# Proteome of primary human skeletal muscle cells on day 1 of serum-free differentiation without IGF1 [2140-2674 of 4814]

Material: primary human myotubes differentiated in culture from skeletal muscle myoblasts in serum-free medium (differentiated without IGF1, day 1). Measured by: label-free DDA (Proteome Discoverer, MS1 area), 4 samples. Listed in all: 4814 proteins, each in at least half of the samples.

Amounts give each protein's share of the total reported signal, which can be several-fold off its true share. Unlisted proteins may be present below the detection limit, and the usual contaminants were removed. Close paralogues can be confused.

| rank | gene name | share (ppm) | seen in |
| --- | --- | --- | --- |
| 2140 | MTCH1 | 70 | 4/4 |
| 2141 | PITRM1 | 70 | 4/4 |
| 2142 | DDX39A | 70 | 4/4 |
| 2143 | UTRN | 70 | 4/4 |
| 2144 | HINT1 | 70 | 4/4 |
| 2145 | DYSF | 70 | 4/4 |
| 2146 | MMGT1 | 70 | 4/4 |
| 2147 | XIRP1 | 70 | 4/4 |
| 2148 | PRKAG2 | 70 | 4/4 |
| 2149 | DEGS1 | 70 | 4/4 |
| 2150 | MYH16 | 70 | 4/4 |
| 2151 | DBNL | 70 | 4/4 |
| 2152 | MYH10 | 70 | 4/4 |
| 2153 | ERAP1 | 70 | 4/4 |
| 2154 | RYR1 | 70 | 4/4 |
| 2155 | STX4 | 70 | 4/4 |
| 2156 | ECPAS | 70 | 4/4 |
| 2157 | NDUFB4 | 70 | 4/4 |
| 2158 | C11orf68 | 69 | 4/4 |
| 2159 | FDXR | 69 | 4/4 |
| 2160 | COMMD3 | 69 | 4/4 |
| 2161 | DCLK1 | 69 | 4/4 |
| 2162 | MAP1LC3A | 69 | 4/4 |
| 2163 | PPP6C | 69 | 4/4 |
| 2164 | HDAC6 | 69 | 4/4 |
| 2165 | ATXN2L | 69 | 4/4 |
| 2166 | YIF1A | 69 | 4/4 |
| 2167 | SEPHS1 | 69 | 4/4 |
| 2168 | SLC39A14 | 69 | 4/4 |
| 2169 | SLC35B2 | 69 | 4/4 |
| 2170 | NDUFB3 | 69 | 4/4 |
| 2171 | FILIP1 | 69 | 4/4 |
| 2172 | TRAM2 | 69 | 4/4 |
| 2173 | GMPR2 | 69 | 4/4 |
| 2174 | PDCL3 | 69 | 4/4 |
| 2175 | YME1L1 | 69 | 4/4 |
| 2176 | USP7 | 69 | 4/4 |
| 2177 | EXOSC4 | 68 | 4/4 |
| 2178 | ARPC5L | 68 | 4/4 |
| 2179 | PSMB8 | 68 | 4/4 |
| 2180 | ADA | 68 | 4/4 |
| 2181 | KRT19 | 68 | 4/4 |
| 2182 | IDH3B | 68 | 4/4 |
| 2183 | NDUFA6 | 68 | 4/4 |
| 2184 | GLTP | 68 | 4/4 |
| 2185 | AP3M1 | 68 | 4/4 |
| 2186 | HECTD1 | 68 | 4/4 |
| 2187 | ATP13A1 | 68 | 4/4 |
| 2188 | FSTL1 | 68 | 4/4 |
| 2189 | CUL7 | 68 | 4/4 |
| 2190 | ATP6V1C1 | 68 | 4/4 |
| 2191 | MME | 68 | 4/4 |
| 2192 | ARL8B | 68 | 4/4 |
| 2193 | INTS1 | 68 | 4/4 |
| 2194 | MGLL | 68 | 4/4 |
| 2195 | ZPR1 | 67 | 4/4 |
| 2196 | RCN2 | 67 | 4/4 |
| 2197 | MACROH2A2 | 67 | 4/4 |
| 2198 | CNPY3 | 67 | 4/4 |
| 2199 | SH3GLB2 | 67 | 4/4 |
| 2200 | PFDN6 | 67 | 4/4 |
| 2201 | EMC1 | 67 | 4/4 |
| 2202 | CAMK2G | 67 | 4/4 |
| 2203 | SYNE3 | 67 | 4/4 |
| 2204 | GNAI3 | 67 | 4/4 |
| 2205 | RSF1 | 67 | 4/4 |
| 2206 | ICMT | 67 | 4/4 |
| 2207 | NDUFB5 | 67 | 4/4 |
| 2208 | MCCC1 | 67 | 4/4 |
| 2209 | PEF1 | 67 | 4/4 |
| 2210 | TOMM40 | 67 | 4/4 |
| 2211 | SEC63 | 67 | 4/4 |
| 2212 | B3GLCT | 67 | 4/4 |
| 2213 | MRPL38 | 67 | 4/4 |
| 2214 | NAGA | 67 | 4/4 |
| 2215 | PLIN2 | 66 | 4/4 |
| 2216 | CPOX | 66 | 4/4 |
| 2217 | SDC2 | 66 | 4/4 |
| 2218 | LARP1 | 66 | 4/4 |
| 2219 | COASY | 66 | 4/4 |
| 2220 | TMX2 | 66 | 4/4 |
| 2221 | RFC4 | 66 | 4/4 |
| 2222 | PIEZO1 | 66 | 4/4 |
| 2223 | XPO7 | 66 | 4/4 |
| 2224 | MCM7 | 66 | 4/4 |
| 2225 | ERBIN | 66 | 4/4 |
| 2226 | HERC4 | 66 | 4/4 |
| 2227 | GIPC1 | 66 | 4/4 |
| 2228 | WASHC4 | 66 | 4/4 |
| 2229 | COX6A1 | 66 | 4/4 |
| 2230 | CCDC6 | 66 | 4/4 |
| 2231 | DNAJC5 | 66 | 4/4 |
| 2232 | DHODH | 66 | 4/4 |
| 2233 | CDIPT | 66 | 4/4 |
| 2234 | SNRNP40 | 66 | 4/4 |
| 2235 | NUP214 | 66 | 4/4 |
| 2236 | MBOAT7 | 66 | 4/4 |
| 2237 | PPT1 | 66 | 4/4 |
| 2238 | MRPL11 | 66 | 4/4 |
| 2239 | SRRM2 | 66 | 4/4 |
| 2240 | MED20 | 66 | 4/4 |
| 2241 | PACSIN3 | 65 | 4/4 |
| 2242 | OPA1 | 65 | 4/4 |
| 2243 | SELENOH | 65 | 4/4 |
| 2244 | OGA | 65 | 4/4 |
| 2245 | TPPP3 | 65 | 4/4 |
| 2246 | CDK5RAP3 | 65 | 4/4 |
| 2247 | ATP6V1D | 65 | 4/4 |
| 2248 | MRPL17 | 65 | 4/4 |
| 2249 | UBE2O | 65 | 4/4 |
| 2250 | APOBEC3C | 65 | 4/4 |
| 2251 | NTMT1 | 65 | 4/4 |
| 2252 | COL3A1 | 65 | 4/4 |
| 2253 | UBQLN2 | 65 | 4/4 |
| 2254 | PMVK | 65 | 4/4 |
| 2255 | AVEN | 65 | 4/4 |
| 2256 | HUWE1 | 65 | 4/4 |
| 2257 | GAR1 | 65 | 4/4 |
| 2258 | WNK1 | 65 | 4/4 |
| 2259 | GNA13 | 65 | 4/4 |
| 2260 | TMEM14C | 65 | 4/4 |
| 2261 | MRPS23 | 65 | 4/4 |
| 2262 | THYN1 | 65 | 4/4 |
| 2263 | COX7A2L | 65 | 4/4 |
| 2264 | TRIP10 | 65 | 4/4 |
| 2265 | NDUFS4 | 65 | 4/4 |
| 2266 | CAD | 65 | 4/4 |
| 2267 | COMMD9 | 65 | 4/4 |
| 2268 | TRIO | 65 | 4/4 |
| 2269 | ACOT2 | 65 | 4/4 |
| 2270 | TSPAN14 | 64 | 4/4 |
| 2271 | FTSJ3 | 64 | 4/4 |
| 2272 | VPS13C | 64 | 4/4 |
| 2273 | ADPRH | 64 | 4/4 |
| 2274 | TBC1D13 | 64 | 4/4 |
| 2275 | VPS53 | 64 | 4/4 |
| 2276 | OXCT1 | 64 | 4/4 |
| 2277 | DDB2 | 64 | 4/4 |
| 2278 | NHP2 | 64 | 4/4 |
| 2279 | PUM1 | 64 | 4/4 |
| 2280 | EMC7 | 64 | 4/4 |
| 2281 | OPTN | 64 | 4/4 |
| 2282 | BID | 64 | 4/4 |
| 2283 | NELFB | 64 | 4/4 |
| 2284 | NCBP1 | 64 | 4/4 |
| 2285 | MT-CO3 | 64 | 4/4 |
| 2286 | COL2A1 | 64 | 4/4 |
| 2287 | SCAF8 | 64 | 4/4 |
| 2288 | LUC7L | 64 | 4/4 |
| 2289 | LAMTOR1 | 64 | 4/4 |
| 2290 | CDH11 | 64 | 4/4 |
| 2291 | SNX5 | 64 | 4/4 |
| 2292 | TSSC4 | 64 | 4/4 |
| 2293 | SLC8A1 | 63 | 4/4 |
| 2294 | JMJD6 | 63 | 4/4 |
| 2295 | PNN | 63 | 4/4 |
| 2296 | MARK2 | 63 | 4/4 |
| 2297 | RRP1 | 63 | 4/4 |
| 2298 | TNKS1BP1 | 63 | 4/4 |
| 2299 | WBP11 | 63 | 4/4 |
| 2300 | ACOX1 | 63 | 4/4 |
| 2301 | BZW2 | 63 | 4/4 |
| 2302 | STAM | 63 | 4/4 |
| 2303 | ADISSP | 63 | 4/4 |
| 2304 | DLG1 | 63 | 4/4 |
| 2305 | TES | 63 | 4/4 |
| 2306 | SIGMAR1 | 63 | 4/4 |
| 2307 | MOXD1 | 63 | 4/4 |
| 2308 | LAMTOR3 | 63 | 4/4 |
| 2309 | RAB13 | 63 | 4/4 |
| 2310 | RBMS1 | 62 | 4/4 |
| 2311 | CHTOP | 62 | 4/4 |
| 2312 | MEAK7 | 62 | 4/4 |
| 2313 | PGM2 | 62 | 4/4 |
| 2314 | CLINT1 | 62 | 4/4 |
| 2315 | MCM3 | 62 | 4/4 |
| 2316 | NRBP1 | 62 | 4/4 |
| 2317 | RRM1 | 62 | 4/4 |
| 2318 | DOCK7 | 62 | 4/4 |
| 2319 | PCYT1A | 62 | 4/4 |
| 2320 | RYR3 | 62 | 4/4 |
| 2321 | ITPR3 | 62 | 4/4 |
| 2322 | NXN | 62 | 4/4 |
| 2323 | MRPL41 | 62 | 4/4 |
| 2324 | TMBIM1 | 62 | 4/4 |
| 2325 | EIF1AY | 62 | 2/4 |
| 2326 | EMC4 | 62 | 4/4 |
| 2327 | CD109 | 62 | 4/4 |
| 2328 | GPSM1 | 62 | 4/4 |
| 2329 | PLCB3 | 62 | 4/4 |
| 2330 | UPF1 | 62 | 4/4 |
| 2331 | CSNK2A2 | 62 | 4/4 |
| 2332 | HMBS | 62 | 4/4 |
| 2333 | POLR2H | 62 | 4/4 |
| 2334 | MTMR6 | 62 | 4/4 |
| 2335 | ZC3H11A | 61 | 4/4 |
| 2336 | SNX9 | 61 | 4/4 |
| 2337 | ADPRS | 61 | 4/4 |
| 2338 | NFIX | 61 | 4/4 |
| 2339 | BST1 | 61 | 4/4 |
| 2340 | GOLGB1 | 61 | 4/4 |
| 2341 | TXLNA | 61 | 4/4 |
| 2342 | PPCS | 61 | 4/4 |
| 2343 | SLC1A4 | 61 | 4/4 |
| 2344 | STK39 | 61 | 4/4 |
| 2345 | ARF1 | 61 | 4/4 |
| 2346 | DLGAP4 | 61 | 4/4 |
| 2347 | NRDC | 61 | 4/4 |
| 2348 | ANO10 | 61 | 4/4 |
| 2349 | TKFC | 61 | 4/4 |
| 2350 | SEC23IP | 61 | 4/4 |
| 2351 | INF2 | 61 | 4/4 |
| 2352 | NUP205 | 61 | 4/4 |
| 2353 | MPHOSPH10 | 61 | 4/4 |
| 2354 | PXMP2 | 61 | 4/4 |
| 2355 | DDX42 | 61 | 4/4 |
| 2356 | PYM1 | 61 | 4/4 |
| 2357 | NDUFB9 | 61 | 4/4 |
| 2358 | DCXR | 61 | 4/4 |
| 2359 | P3H2 | 61 | 4/4 |
| 2360 | PYCR1 | 61 | 4/4 |
| 2361 | PDIA5 | 61 | 4/4 |
| 2362 | UBXN4 | 60 | 4/4 |
| 2363 | PSMF1 | 60 | 4/4 |
| 2364 | FNTA | 60 | 4/4 |
| 2365 | QNG1 | 60 | 4/4 |
| 2366 | LSM4 | 60 | 4/4 |
| 2367 | TOM1L2 | 60 | 4/4 |
| 2368 | SART1 | 60 | 4/4 |
| 2369 | PPP4C | 60 | 4/4 |
| 2370 | GMPPB | 60 | 4/4 |
| 2371 | NUDT4 | 60 | 4/4 |
| 2372 | EDEM3 | 60 | 4/4 |
| 2373 | MYO1E | 60 | 4/4 |
| 2374 | GMPPA | 60 | 4/4 |
| 2375 | SERINC1 | 60 | 4/4 |
| 2376 | NLN | 60 | 4/4 |
| 2377 | UBR1 | 60 | 4/4 |
| 2378 | ERI3 | 60 | 4/4 |
| 2379 | ARFIP1 | 60 | 4/4 |
| 2380 | STAT3 | 60 | 4/4 |
| 2381 | SEC24A | 60 | 4/4 |
| 2382 | DUSP3 | 60 | 4/4 |
| 2383 | DYNLT3 | 60 | 4/4 |
| 2384 | CHAMP1 | 60 | 4/4 |
| 2385 | MAP4K5 | 60 | 4/4 |
| 2386 | VPS4A | 60 | 4/4 |
| 2387 | TIMP1 | 59 | 4/4 |
| 2388 | MEPCE | 59 | 4/4 |
| 2389 | TNFAIP2 | 59 | 4/4 |
| 2390 | GTF2F1 | 59 | 4/4 |
| 2391 | ECHDC1 | 59 | 4/4 |
| 2392 | PRPF31 | 59 | 4/4 |
| 2393 | PAM16 | 59 | 4/4 |
| 2394 | PLEKHO2 | 59 | 4/4 |
| 2395 | MAP4K4 | 59 | 4/4 |
| 2396 | MTX2 | 59 | 4/4 |
| 2397 | PTRHD1 | 59 | 4/4 |
| 2398 | EPS8 | 59 | 4/4 |
| 2399 | AP1S1 | 59 | 4/4 |
| 2400 | SNX17 | 59 | 4/4 |
| 2401 | PEAK1 | 59 | 4/4 |
| 2402 | PUDP | 59 | 4/4 |
| 2403 | TIA1 | 59 | 4/4 |
| 2404 | RPRD1B | 59 | 4/4 |
| 2405 | HSPB8 | 59 | 4/4 |
| 2406 | CWC27 | 59 | 4/4 |
| 2407 | THUMPD1 | 59 | 4/4 |
| 2408 | TMEM165 | 59 | 4/4 |
| 2409 | FXR2 | 59 | 4/4 |
| 2410 | FAM50A | 59 | 4/4 |
| 2411 | CISD1 | 59 | 4/4 |
| 2412 | WDR82 | 59 | 4/4 |
| 2413 | COPS7A | 59 | 4/4 |
| 2414 | RRAGA | 59 | 4/4 |
| 2415 | SOAT1 | 59 | 4/4 |
| 2416 | TRIOBP | 58 | 4/4 |
| 2417 | ZNF598 | 58 | 4/4 |
| 2418 | TRAPPC4 | 58 | 4/4 |
| 2419 | AFDN | 58 | 4/4 |
| 2420 | BACC1 | 58 | 4/4 |
| 2421 | IFT25 | 58 | 4/4 |
| 2422 | MECR | 58 | 4/4 |
| 2423 | TNPO3 | 58 | 4/4 |
| 2424 | CDH2 | 58 | 4/4 |
| 2425 | PLXNB2 | 58 | 4/4 |
| 2426 | TOR1B | 58 | 4/4 |
| 2427 | VPS25 | 58 | 4/4 |
| 2428 | DENND10 | 58 | 4/4 |
| 2429 | EXOSC6 | 58 | 4/4 |
| 2430 | ATP6V1H | 58 | 4/4 |
| 2431 | GLYR1 | 58 | 4/4 |
| 2432 | EIF2B5 | 58 | 4/4 |
| 2433 | PMM2 | 58 | 4/4 |
| 2434 | FUCA1 | 58 | 4/4 |
| 2435 | RABAC1 | 58 | 4/4 |
| 2436 | RECK | 58 | 4/4 |
| 2437 | DICER1 | 57 | 4/4 |
| 2438 | ISG15 | 57 | 4/4 |
| 2439 | PGM5 | 57 | 4/4 |
| 2440 | UBXN7 | 57 | 4/4 |
| 2441 | WDFY1 | 57 | 4/4 |
| 2442 | ELMOD2 | 57 | 4/4 |
| 2443 | SNTB2 | 57 | 4/4 |
| 2444 | HSPB6 | 57 | 4/4 |
| 2445 | RTF1 | 57 | 4/4 |
| 2446 | ATG7 | 57 | 4/4 |
| 2447 | PDHX | 57 | 4/4 |
| 2448 | TUBG1 | 57 | 4/4 |
| 2449 | AASS | 57 | 4/4 |
| 2450 | ALAD | 57 | 4/4 |
| 2451 | PPP1R10 | 57 | 4/4 |
| 2452 | LRRC40 | 57 | 4/4 |
| 2453 | GNPDA2 | 57 | 4/4 |
| 2454 | NRAS | 57 | 4/4 |
| 2455 | UFD1 | 57 | 4/4 |
| 2456 | RPS6KB1 | 57 | 4/4 |
| 2457 | CCDC25 | 57 | 4/4 |
| 2458 | CD248 | 56 | 4/4 |
| 2459 | HEXIM1 | 56 | 4/4 |
| 2460 | USE1 | 56 | 4/4 |
| 2461 | CHLSN | 56 | 4/4 |
| 2462 | KCTD12 | 56 | 4/4 |
| 2463 | BPGM | 56 | 4/4 |
| 2464 | EMC10 | 56 | 4/4 |
| 2465 | NECTIN2 | 56 | 4/4 |
| 2466 | XPO6 | 56 | 4/4 |
| 2467 | SCFD1 | 56 | 4/4 |
| 2468 | TAF15 | 56 | 4/4 |
| 2469 | MRPL48 | 56 | 4/4 |
| 2470 | GRPEL1 | 56 | 4/4 |
| 2471 | UBTF | 56 | 4/4 |
| 2472 | ATP2C1 | 56 | 4/4 |
| 2473 | FAM114A2 | 56 | 4/4 |
| 2474 | SLC25A20 | 56 | 4/4 |
| 2475 | UCHL3 | 56 | 4/4 |
| 2476 | PRPSAP2 | 56 | 4/4 |
| 2477 | GALNT1 | 56 | 4/4 |
| 2478 | PPM1A | 56 | 4/4 |
| 2479 | MMUT | 56 | 4/4 |
| 2480 | SDSL | 56 | 4/4 |
| 2481 | MRPL22 | 56 | 4/4 |
| 2482 | GSDMD | 56 | 4/4 |
| 2483 | MBNL2 | 56 | 4/4 |
| 2484 | PRPF4 | 56 | 4/4 |
| 2485 | COPG2 | 56 | 4/4 |
| 2486 | SMYD5 | 56 | 4/4 |
| 2487 | NDUFA11 | 56 | 4/4 |
| 2488 | AKT1 | 56 | 4/4 |
| 2489 | IPO9 | 55 | 4/4 |
| 2490 | HCCS | 55 | 4/4 |
| 2491 | MRPS18B | 55 | 4/4 |
| 2492 | NDUFB7 | 55 | 4/4 |
| 2493 | KIF1B | 55 | 4/4 |
| 2494 | CUL5 | 55 | 4/4 |
| 2495 | ALDH6A1 | 55 | 4/4 |
| 2496 | NFIC | 55 | 4/4 |
| 2497 | PPM1E | 55 | 4/4 |
| 2498 | EFL1 | 55 | 4/4 |
| 2499 | HSPG2 | 55 | 4/4 |
| 2500 | PDGFRB | 55 | 4/4 |
| 2501 | CMBL | 55 | 4/4 |
| 2502 | GRB2 | 55 | 4/4 |
| 2503 | WDR18 | 55 | 4/4 |
| 2504 | SRGAP2 | 55 | 4/4 |
| 2505 | KIF1C | 55 | 4/4 |
| 2506 | AIDA | 55 | 4/4 |
| 2507 | CDC5L | 55 | 4/4 |
| 2508 | CYBC1 | 55 | 4/4 |
| 2509 | FGF2 | 55 | 4/4 |
| 2510 | PTTG1IP | 55 | 4/4 |
| 2511 | ZFR | 55 | 4/4 |
| 2512 | LZTFL1 | 55 | 4/4 |
| 2513 | CD276 | 55 | 4/4 |
| 2514 | ARSB | 55 | 4/4 |
| 2515 | NACA | 55 | 4/4 |
| 2516 | NOLC1 | 55 | 4/4 |
| 2517 | WDR5 | 54 | 4/4 |
| 2518 | CNOT7 | 54 | 4/4 |
| 2519 | RBM17 | 54 | 4/4 |
| 2520 | TMX4 | 54 | 4/4 |
| 2521 | CCDC90B | 54 | 4/4 |
| 2522 | CYGB | 54 | 4/4 |
| 2523 | GAPVD1 | 54 | 4/4 |
| 2524 | TBCE | 54 | 4/4 |
| 2525 | APPL2 | 54 | 4/4 |
| 2526 | DPP4 | 54 | 4/4 |
| 2527 | UFC1 | 54 | 4/4 |
| 2528 | IDE | 54 | 4/4 |
| 2529 | HDHD2 | 54 | 4/4 |
| 2530 | MAGED2 | 54 | 4/4 |
| 2531 | SIRPA | 54 | 4/4 |
| 2532 | AGK | 54 | 4/4 |
| 2533 | EEFSEC | 54 | 4/4 |
| 2534 | UFM1 | 54 | 4/4 |
| 2535 | VMP1 | 54 | 4/4 |
| 2536 | RBBP9 | 54 | 4/4 |
| 2537 | CHMP6 | 54 | 4/4 |
| 2538 | ADAR | 54 | 4/4 |
| 2539 | XAB2 | 54 | 4/4 |
| 2540 | SDCBP | 54 | 4/4 |
| 2541 | SYNC | 54 | 4/4 |
| 2542 | CD2AP | 54 | 4/4 |
| 2543 | SRR | 54 | 4/4 |
| 2544 | SQSTM1 | 54 | 4/4 |
| 2545 | CSK | 54 | 4/4 |
| 2546 | MOB4 | 54 | 4/4 |
| 2547 | NCSTN | 54 | 4/4 |
| 2548 | DDX21 | 54 | 4/4 |
| 2549 | PPP6R3 | 53 | 4/4 |
| 2550 | SMPD4 | 53 | 4/4 |
| 2551 | TGFBI | 53 | 4/4 |
| 2552 | GYG1 | 53 | 4/4 |
| 2553 | CD2BP2 | 53 | 4/4 |
| 2554 | RAB11FIP5 | 53 | 4/4 |
| 2555 | PCYOX1L | 53 | 4/4 |
| 2556 | TAP1 | 53 | 4/4 |
| 2557 | NUP37 | 53 | 4/4 |
| 2558 | STARD13 | 53 | 4/4 |
| 2559 | MCM4 | 53 | 4/4 |
| 2560 | ATP6V0D1 | 53 | 4/4 |
| 2561 | WTAP | 53 | 2/4 |
| 2562 | LAMB1 | 53 | 4/4 |
| 2563 | HDDC2 | 53 | 4/4 |
| 2564 | COMMD10 | 53 | 4/4 |
| 2565 | BRCC3 | 53 | 4/4 |
| 2566 | TIMP3 | 53 | 4/4 |
| 2567 | ZFP36L1 | 53 | 4/4 |
| 2568 | SEL1L | 53 | 4/4 |
| 2569 | SHPK | 53 | 4/4 |
| 2570 | TXNRD2 | 53 | 4/4 |
| 2571 | CDC42EP3 | 53 | 4/4 |
| 2572 | DCTPP1 | 53 | 4/4 |
| 2573 | ABHD11 | 53 | 4/4 |
| 2574 | PPIF | 53 | 4/4 |
| 2575 | FRG1 | 53 | 4/4 |
| 2576 | EXOC7 | 53 | 4/4 |
| 2577 | L1CAM | 53 | 4/4 |
| 2578 | INTS3 | 53 | 4/4 |
| 2579 | SOD3 | 53 | 4/4 |
| 2580 | CSRP3 | 53 | 4/4 |
| 2581 | ERGIC2 | 53 | 4/4 |
| 2582 | METTL26 | 53 | 4/4 |
| 2583 | ACY1 | 53 | 4/4 |
| 2584 | ACSL4 | 53 | 4/4 |
| 2585 | MRPL46 | 52 | 4/4 |
| 2586 | PPHLN1 | 52 | 4/4 |
| 2587 | PRP4K | 52 | 4/4 |
| 2588 | SLC25A13 | 52 | 4/4 |
| 2589 | DHX30 | 52 | 4/4 |
| 2590 | CNOT1 | 52 | 4/4 |
| 2591 | TBCD | 52 | 4/4 |
| 2592 | NUFIP2 | 52 | 4/4 |
| 2593 | CRLF1 | 52 | 4/4 |
| 2594 | HAT1 | 52 | 4/4 |
| 2595 | IRF3 | 52 | 4/4 |
| 2596 | MICALL1 | 52 | 4/4 |
| 2597 | STXBP6 | 52 | 4/4 |
| 2598 | SMC2 | 52 | 4/4 |
| 2599 | MICAL2 | 52 | 4/4 |
| 2600 | MCM6 | 52 | 4/4 |
| 2601 | SMIM20 | 52 | 4/4 |
| 2602 | GALNT7 | 52 | 4/4 |
| 2603 | LPCAT2 | 52 | 4/4 |
| 2604 | RAD21 | 52 | 4/4 |
| 2605 | TXNDC12 | 52 | 4/4 |
| 2606 | NEK9 | 52 | 4/4 |
| 2607 | MRPL23 | 52 | 4/4 |
| 2608 | RPRD1A | 52 | 4/4 |
| 2609 | CACNG1 | 52 | 4/4 |
| 2610 | SART3 | 52 | 4/4 |
| 2611 | BNIP1 | 52 | 4/4 |
| 2612 | CLASP2 | 52 | 4/4 |
| 2613 | NRM | 52 | 4/4 |
| 2614 | PPP1R8 | 52 | 4/4 |
| 2615 | MIEN1 | 51 | 4/4 |
| 2616 | TRADD | 51 | 4/4 |
| 2617 | MRPL16 | 51 | 4/4 |
| 2618 | TAGLN3 | 51 | 4/4 |
| 2619 | MAP1S | 51 | 4/4 |
| 2620 | BYSL | 51 | 4/4 |
| 2621 | ARL2BP | 51 | 4/4 |
| 2622 | CRAT | 51 | 4/4 |
| 2623 | DR1 | 51 | 4/4 |
| 2624 | STAT2 | 51 | 4/4 |
| 2625 | BROX | 51 | 4/4 |
| 2626 | FYN | 51 | 4/4 |
| 2627 | MTX1 | 51 | 4/4 |
| 2628 | NT5DC2 | 51 | 4/4 |
| 2629 | SLC25A12 | 51 | 4/4 |
| 2630 | ATL2 | 51 | 4/4 |
| 2631 | PWP1 | 51 | 4/4 |
| 2632 | TGFB1I1 | 51 | 4/4 |
| 2633 | ICOSLG | 51 | 4/4 |
| 2634 | CDC42EP1 | 51 | 4/4 |
| 2635 | BORCS5 | 51 | 4/4 |
| 2636 | ITM2B | 51 | 4/4 |
| 2637 | DPP8 | 51 | 4/4 |
| 2638 | SPTBN2 | 51 | 4/4 |
| 2639 | WDR44 | 51 | 4/4 |
| 2640 | MT-ND4 | 51 | 4/4 |
| 2641 | RFC2 | 50 | 4/4 |
| 2642 | ARMC10 | 50 | 4/4 |
| 2643 | PRKD1 | 50 | 4/4 |
| 2644 | NCK1 | 50 | 4/4 |
| 2645 | IGSF8 | 50 | 4/4 |
| 2646 | FKBP15 | 50 | 4/4 |
| 2647 | RDH5 | 50 | 4/4 |
| 2648 | NPEPL1 | 50 | 4/4 |
| 2649 | RPS6KA3 | 50 | 4/4 |
| 2650 | COMMD4 | 50 | 4/4 |
| 2651 | MMP14 | 50 | 4/4 |
| 2652 | MYO6 | 50 | 4/4 |
| 2653 | NAPG | 50 | 4/4 |
| 2654 | MRPL1 | 50 | 4/4 |
| 2655 | RBM12 | 50 | 4/4 |
| 2656 | KLC4 | 50 | 4/4 |
| 2657 | BCAT2 | 50 | 4/4 |
| 2658 | BCAP29 | 50 | 4/4 |
| 2659 | GFUS | 50 | 4/4 |
| 2660 | MYO10 | 50 | 3/4 |
| 2661 | DFFA | 50 | 4/4 |
| 2662 | STXBP3 | 50 | 4/4 |
| 2663 | KYAT3 | 50 | 4/4 |
| 2664 | CRKL | 50 | 4/4 |
| 2665 | TGOLN2 | 50 | 4/4 |
| 2666 | CCAR1 | 50 | 4/4 |
| 2667 | KPNA2 | 50 | 4/4 |
| 2668 | SMCHD1 | 50 | 4/4 |
| 2669 | HOOK3 | 50 | 4/4 |
| 2670 | ZNF512B | 50 | 3/4 |
| 2671 | RBM42 | 50 | 4/4 |
| 2672 | RABEP1 | 50 | 4/4 |
| 2673 | GRAMD2B | 50 | 4/4 |
| 2674 | URB1 | 49 | 4/4 |